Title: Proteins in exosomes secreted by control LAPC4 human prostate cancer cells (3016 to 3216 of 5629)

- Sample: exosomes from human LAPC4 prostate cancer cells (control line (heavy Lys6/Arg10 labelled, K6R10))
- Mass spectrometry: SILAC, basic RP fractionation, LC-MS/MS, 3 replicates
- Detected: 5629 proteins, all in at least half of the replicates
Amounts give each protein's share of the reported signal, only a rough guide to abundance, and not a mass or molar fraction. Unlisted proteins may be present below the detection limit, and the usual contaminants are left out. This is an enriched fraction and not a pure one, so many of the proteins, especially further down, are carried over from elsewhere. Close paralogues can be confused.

gene	description	abundance (ppm)	usual location
CALCOCO2	Calcium-binding and coiled-coil domain-containing protein 2	15	cytoplasm and perinuclear region
RABGGTB	Geranylgeranyl transferase type-2 subunit beta	15	
WDR83	WD repeat domain-containing protein 83	15	cytoplasm and lysosome
CHRM3	Muscarinic acetylcholine receptor M3	14	cell membrane and postsynaptic cell membrane
ULBP2	UL16-binding protein 2	14	cell membrane and endoplasmic reticulum
ABCB1	ATP-dependent translocase ABCB1	14	cell membrane and apical cell membrane
MAT1A	S-adenosylmethionine synthase isoform type-1	14	
GALE	UDP-glucose 4-epimerase	14	
TAPBP	Tapasin	14	endoplasmic reticulum
MERTK	Tyrosine-protein kinase Mer	14	cell membrane
PDZD11	PDZ domain-containing protein 11	14	secreted and cytoplasm
PM20D2	Xaa-Arg dipeptidase	14	
TCAF1	TRPM8 channel-associated factor 1	14	cell membrane
UBA3	NEDD8-activating enzyme E1 catalytic subunit	14	
SNX12	Sorting nexin-12	14	membrane
NIFK	MKI67 FHA domain-interacting nucleolar phosphoprotein	14	nucleus and nucleolus
SHISA2	Protein shisa-2 homolog	14	endoplasmic reticulum
MCUR1	Mitochondrial calcium uniporter regulator 1	14	mitochondrion
ITPR2	Inositol 1,4,5-trisphosphate-gated calcium channel ITPR2	14	endoplasmic reticulum and cytoplasmic vesicle
HDGFL2	Hepatoma-derived growth factor-related protein 2	14	nucleus and cytoplasm
STRADA	STE20-related kinase adapter protein alpha	14	nucleus and cytoplasm
CDK11A/CDK11B	Cyclin-dependent kinase 11A	14	cytoplasm and nucleus
ZMYM3	Zinc finger MYM-type protein 3	14	nucleus
GBF1	Golgi-specific brefeldin A-resistance guanine nucleotide exchange factor 1	14	Golgi and endoplasmic reticulum
MRPL20	Large ribosomal subunit protein bL20m	14	mitochondrion
TIA1/TIAL1	Cytotoxic granule associated RNA binding protein TIA1	14	nucleus and cytoplasm
EEF1A2	Elongation factor 1-alpha 2	14	endoplasmic reticulum
CCDC127	Coiled-coil domain-containing protein 127	14	
RBM12	RNA-binding protein 12	14	nucleus
ACOT8	Acyl-coenzyme A thioesterase 8	14	peroxisome
AKT1	RAC-alpha serine/threonine-protein kinase	14	cytoplasm and nucleus
POLR2E	DNA-directed RNA polymerases I, II, and III subunit RPABC1	14	nucleus and nucleolus
PPM1G	Protein phosphatase 1G	14	cytoplasm and membrane
PCCB	Propionyl-CoA carboxylase beta chain, mitochondrial	14	mitochondrion
CDIPT	CDP-diacylglycerol--inositol 3-phosphatidyltransferase	14	endoplasmic reticulum and cell membrane
PUM3	Pumilio homolog 3	14	nucleus and nucleolus
OXA1L	Mitochondrial inner membrane protein OXA1L	14	mitochondrion
HS2ST1	Heparan sulfate 2-O-sulfotransferase 1	14	Golgi
CPSF2	Cleavage and polyadenylation specificity factor subunit 2	14	nucleus
CCDC3	Coiled-coil domain-containing protein 3	14	secreted
MARCHF5	E3 ubiquitin-protein ligase MARCHF5	14	mitochondrion and endoplasmic reticulum
ARMT1	Damage-control phosphatase ARMT1	14	
ANTXR1	Anthrax toxin receptor 1	14	cell membrane and cell projection
CLNS1A	Methylosome subunit pICln	14	cytoplasm and cytosol
UBQLN4	Ubiquilin-4	14	nucleus and cytoplasm
MARK3	MAP/microtubule affinity-regulating kinase 3	14	cell membrane and cell projection
RIMOC1	RAB7A-interacting MON1-CCZ1 complex subunit 1	14	cytoplasm and cytosol
MVD	Diphosphomevalonate decarboxylase	14	cytoplasm
C2CD4C	C2 calcium-dependent domain-containing protein 4C	14	
RABL6	Rab-like protein 6	14	cytoplasm and nucleus
NT5C2	Cytosolic purine 5'-nucleotidase	14	cytoplasm and cytosol
NECAP2	Adaptin ear-binding coat-associated protein 2	14	cytoplasmic vesicle and clathrin-coated vesicle membrane
KIF1A	Kinesin-like protein KIF1A	14	cytoplasm and cytoskeleton
WDR75	WD repeat-containing protein 75	14	nucleus and nucleolus
VPS35L	VPS35 endosomal protein-sorting factor-like	14	membrane and endosome
SF1	Splicing factor 1	14	nucleus
GPAA1	GPI-anchor transamidase component GPAA1	14	endoplasmic reticulum
LIG3	DNA ligase 3	14	mitochondrion and nucleus
GADD45GIP1	Large ribosomal subunit protein mL64	14	mitochondrion and nucleus
GMPPA	Mannose-1-phosphate guanylyltransferase regulatory subunit alpha	14	cytoplasm
EFNB3	Ephrin-B3	14	membrane
KIF2C	Kinesin-like protein KIF2C	14	cytoplasm and cytoskeleton
MOCS3	Adenylyltransferase and sulfurtransferase MOCS3	14	cytoplasm and cytosol
VWA8	von Willebrand factor A domain-containing protein 8	14	mitochondrion and peroxisome
EXOSC3	Exosome complex component RRP40	14	cytoplasm and nucleus
BAX	Apoptosis regulator BAX	14	mitochondrion and cytoplasm
CENPB	Major centromere autoantigen B	14	nucleus and chromosome
FUNDC2	FUN14 domain-containing protein 2	14	mitochondrion and nucleus
RRAGA	Ras-related GTP-binding protein A	14	cytoplasm and nucleus
FLT1	Vascular endothelial growth factor receptor 1	14	cell membrane and endosome
NEDD8	Ubiquitin-like protein NEDD8	14	nucleus
GAR1	H/ACA ribonucleoprotein complex subunit 1	14	nucleus and nucleolus
FNTA	Protein farnesyltransferase/geranylgeranyltransferase type-1 subunit alpha	14	
ELAC2	Zinc phosphodiesterase ELAC protein 2	14	mitochondrion and nucleus
WRNIP1	ATPase WRNIP1	14	nucleus and cytoplasm
RMC1	Regulator of MON1-CCZ1 complex	13	lysosome and late endosome membrane
POTEE/POTEI/POTEF	POTE ankyrin domain family member E	13	
UHRF1	E3 ubiquitin-protein ligase UHRF1	13	nucleus
HDDC2	5'-deoxynucleotidase HDDC2	13	
CADM4	Cell adhesion molecule 4	13	membrane
POP1	Ribonucleases P/MRP protein subunit POP1	13	nucleus and nucleolus
ASH2L	Set1/Ash2 histone methyltransferase complex subunit ASH2	13	nucleus
PRPF38A	Pre-mRNA-splicing factor 38A	13	nucleus
TIMM10	Mitochondrial import inner membrane translocase subunit Tim10	13	mitochondrion
MFF	Mitochondrial fission factor	13	mitochondrion and peroxisome
ELMOD2	ELMO domain-containing protein 2	13	
ARIH1	E3 ubiquitin-protein ligase ARIH1	13	cytoplasm and nucleus
LRCH2	Leucine-rich repeat and calponin homology domain-containing protein 2	13	
ARRB2	Beta-arrestin-2	13	cytoplasm and nucleus
BMPR2	Bone morphogenetic protein receptor type-2	13	cell membrane
HNRNPLL	Heterogeneous nuclear ribonucleoprotein L-like	13	
CAVIN1	Caveolae-associated protein 1	13	membrane and caveola
COA7	Cytochrome c oxidase assembly factor 7	13	mitochondrion
NUP43	Nucleoporin Nup43	13	chromosome and centromere
MIPEP	Mitochondrial intermediate peptidase	13	mitochondrion
MGAT2	Alpha-1,6-mannosyl-glycoprotein 2-beta-N-acetylglucosaminyltransferase	13	Golgi
UPP1	Uridine phosphorylase 1	13	
ATOX1	Copper transport protein ATOX1	13	
WDFY1	WD repeat and FYVE domain-containing protein 1	13	early endosome
VPS11	Vacuolar protein sorting-associated protein 11 homolog	13	endosome and late endosome membrane
PXN	Paxillin	13	cytoplasm and cytoskeleton
NOL6	Nucleolar protein 6	13	nucleus and nucleolus
RPAP3	RNA polymerase II-associated protein 3	13	
ERAP1	Endoplasmic reticulum aminopeptidase 1	13	endoplasmic reticulum
RAVER1	Ribonucleoprotein PTB-binding 1	13	nucleus and cytoplasm
RBM12B	RNA-binding protein 12B	13	
HSPA13	Heat shock 70 kDa protein 13	13	microsome and endoplasmic reticulum
GRWD1	Glutamate-rich WD repeat-containing protein 1	13	nucleus and nucleolus
LIG1	DNA ligase 1	13	nucleus
RAB3D	Ras-related protein Rab-3D	13	cell membrane
KIF13B	Kinesin-like protein KIF13B	13	cytoplasm and cytoskeleton
FHOD1	FH1/FH2 domain-containing protein 1	13	cytoplasm and cytoskeleton
CYP51A1	Lanosterol 14-alpha demethylase	13	endoplasmic reticulum and microsome membrane
MICU1	Calcium uptake protein 1, mitochondrial	13	mitochondrion
C12orf57	Protein C10	13	cytoplasm
SPARC	SPARC	13	secreted and extracellular space
MYO5B	Unconventional myosin-Vb	13	cytoplasm
DPP9	Dipeptidyl peptidase 9	13	cytoplasm and cytosol
MRPL57	Large ribosomal subunit protein mL63	13	mitochondrion
FZD2	Frizzled-2	13	membrane and cell membrane
SCD5	Stearoyl-CoA desaturase 5	13	endoplasmic reticulum
PLGRKT	Plasminogen receptor (KT)	13	cell membrane
TAF5L	TAF5-like RNA polymerase II p300/CBP-associated factor-associated factor 65 kDa subunit 5L	13	nucleus
ATP11B	Phospholipid-transporting ATPase IF	13	recycling endosome membrane and early endosome
PSPH	Phosphoserine phosphatase	13	cytoplasm and cytosol
MRPL30	Large ribosomal subunit protein uL30m	13	mitochondrion
ATL2	Atlastin-2	13	endoplasmic reticulum
XPNPEP3	Xaa-Pro aminopeptidase 3	13	mitochondrion and cytoplasm
TMC6	Transmembrane channel-like protein 6	13	endoplasmic reticulum and Golgi
CNTN1	Contactin-1	13	cell membrane
BMP7	Bone morphogenetic protein 7	13	secreted
NCK1	SH2/SH3 adapter protein NCK1	13	cytoplasm and endoplasmic reticulum
PLEKHA7	Pleckstrin homology domain-containing family A member 7	13	cell junction and adherens junction
MKI67	Proliferation marker protein Ki-67	13	chromosome and nucleus
NUP37	Nucleoporin Nup37	13	chromosome and centromere
ATG5	Autophagy protein 5	13	cytoplasm and preautophagosomal structure membrane
MRPS18A	Large ribosomal subunit protein mL66	13	mitochondrion
MRPL42	Large ribosomal subunit protein mL42	13	mitochondrion
MYO1E	Unconventional myosin-Ie	13	cytoplasm and cytoskeleton
HTT	Huntingtin	13	cytoplasm and nucleus
TXNDC12	Thioredoxin domain-containing protein 12	13	endoplasmic reticulum
TRAF6	TNF receptor-associated factor 6	13	cytoplasm and cell cortex
DIPK2A	Divergent protein kinase domain 2A	13	cytoplasmic vesicle and copi-coated vesicle
IFT25	Intraflagellar transport protein 25 homolog	13	cell projection and cilium
ENOPH1	Enolase-phosphatase E1	13	cytoplasm and nucleus
PIP4P1	Type 1 phosphatidylinositol 4,5-bisphosphate 4-phosphatase	13	late endosome membrane and lysosome
TBK1	Serine/threonine-protein kinase TBK1	13	cytoplasm
CSNK1E	Casein kinase I isoform epsilon	13	cytoplasm and nucleus
PPP4R3A	Serine/threonine-protein phosphatase 4 regulatory subunit 3A	13	cytoplasm and cytoskeleton
APEX1	DNA repair nuclease/redox regulator APEX1	13	nucleus and nucleolus
NAE1	NEDD8-activating enzyme E1 regulatory subunit	13	cell membrane
CDC5L	Cell division cycle 5-like protein	13	nucleus and cytoplasm
TRAPPC3	Trafficking protein particle complex subunit 3	13	Golgi and endoplasmic reticulum
AARSD1	Alanyl-tRNA editing protein Aarsd1	13	cytoplasm
THSD4	Thrombospondin type-1 domain-containing protein 4	13	secreted and extracellular space
MAN1A2	Mannosyl-oligosaccharide 1,2-alpha-mannosidase IB	12	Golgi
HAPLN3	Hyaluronan and proteoglycan link protein 3	12	secreted and extracellular space
IL1RAP	Interleukin-1 receptor accessory protein	12	cell membrane and secreted
TASOR	Protein TASOR	12	nucleus and chromosome
NBN	Nibrin	12	nucleus and chromosome
GLMN	Glomulin	12	
PAN2	PAN2-PAN3 deadenylation complex catalytic subunit PAN2	12	cytoplasm and p-body
GOLGA2	Golgin subfamily A member 2	12	Golgi and endoplasmic reticulum
AAMP	Angio-associated migratory cell protein	12	cell membrane and cytoplasm
RABGAP1L	Rab GTPase-activating protein 1-like	12	cytoplasmic vesicle and early endosome
UCHL3	Ubiquitin carboxyl-terminal hydrolase isozyme L3	12	cytoplasm
ANP32B	Acidic leucine-rich nuclear phosphoprotein 32 family member B	12	nucleus and cytoplasm
ELP2	Elongator complex protein 2	12	cytoplasm and nucleus
NPM3	Nucleoplasmin-3	12	nucleus and nucleolus
THEM6	Protein THEM6	12	secreted
PELI2	E3 ubiquitin-protein ligase pellino homolog 2	12	
KRR1	KRR1 small subunit processome component homolog	12	nucleus and nucleolus
ARHGAP5	Rho GTPase-activating protein 5	12	cytoplasm and cell membrane
AGTRAP	Type-1 angiotensin II receptor-associated protein	12	endoplasmic reticulum and Golgi
DHX29	ATP-dependent RNA helicase DHX29	12	cytoplasm
PTGR3	Prostaglandin reductase 3	12	peroxisome
EMC8	ER membrane protein complex subunit 8	12	endoplasmic reticulum
GNL2	Nucleolar GTP-binding protein 2	12	nucleus and nucleolus
UFM1	Ubiquitin-fold modifier 1	12	nucleus and cytoplasm
SMC5	Structural maintenance of chromosomes protein 5	12	nucleus and chromosome
KPNA3	Importin subunit alpha-4	12	cytoplasm and nucleus
SMOC1	SPARC-related modular calcium-binding protein 1	12	secreted and extracellular space
TMEM70	Transmembrane protein 70, mitochondrial	12	mitochondrion
FLAD1	FAD synthase	12	mitochondrion and cytoplasm
H1-3	Histone H1.3	12	nucleus and chromosome
SNRPG/SNRPGP15	Small nuclear ribonucleoprotein G	12	cytoplasm and cytosol
ROMO1	Reactive oxygen species modulator 1	12	mitochondrion
SNAPIN	SNARE-associated protein Snapin	12	membrane and cytoplasm
SLC5A3	Sodium/myo-inositol cotransporter	12	apical cell membrane and basolateral cell membrane
BLM	RecQ-like DNA helicase BLM	12	nucleus
SULF1	Extracellular sulfatase Sulf-1	12	endoplasmic reticulum and Golgi
MAL2	Protein MAL2	12	cell membrane and apical cell membrane
PODXL2	Podocalyxin-like protein 2	12	membrane
ABLIM1	Actin-binding LIM protein 1	12	cytoplasm and cytoskeleton
BUD31	Protein BUD31 homolog	12	nucleus
COQ3	Ubiquinone biosynthesis O-methyltransferase, mitochondrial	12	mitochondrion
ILDR2	Immunoglobulin-like domain-containing receptor 2	12	endoplasmic reticulum and cell junction
WASHC4	WASH complex subunit 4	12	early endosome
CAPN7	Calpain-7	12	nucleus
PRPF4	U4/U6 small nuclear ribonucleoprotein Prp4	12	nucleus
GUSB	Beta-glucuronidase	12	lysosome